**lytR – Transcriptional regulatory protein LytR in Staphylococcus aureus**

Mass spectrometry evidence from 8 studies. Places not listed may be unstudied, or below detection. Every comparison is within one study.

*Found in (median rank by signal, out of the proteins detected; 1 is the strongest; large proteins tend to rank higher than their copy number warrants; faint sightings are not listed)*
cultured cells	#910 of 1600 (7 studies, 720 to 1200)

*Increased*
Staphylococcus aureus USA300 JE2 strains grown in Mueller-Hinton broth; monensin-resistant mutant 2 vs susceptible parent strain: 1.4-fold (n=2)
Staphylococcus aureus USA300 JE2 strains grown in Mueller-Hinton broth; monensin-resistant mutant 4 vs susceptible parent strain: 1.4-fold (n=2)

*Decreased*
ciprofloxacin-resistant Staphylococcus aureus (strain NCTC 8325 background) vs ciprofloxacin-sensitive Staphylococcus aureus (strain NCTC 8325 background); ciprofloxacin-resistant vs ciprofloxacin-sensitive strain, both in TSB medium: 2.2-fold (n=3)
Staphylococcus aureus USA300 Lac (JE2) cells; 6 µM L15 (5 h) vs DMSO: 2.4-fold (n=4)
cells of Staphylococcus aureus USA300 LAC grown in TSB; 16 h vs 3 h of growth: 1.6-fold (n=4)